## ROHU_007021 (Lamin-B2), Labeo rohita

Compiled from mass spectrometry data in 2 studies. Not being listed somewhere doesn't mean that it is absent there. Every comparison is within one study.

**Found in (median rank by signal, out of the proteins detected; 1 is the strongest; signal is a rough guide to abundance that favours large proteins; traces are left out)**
intestine: no. 53 of 2000 (1 study)
kidney (Labeo rohita with Edwardsiella tarda): no. 40 of 660 (1 study)
kidney: no. 55 of 820 (1 study)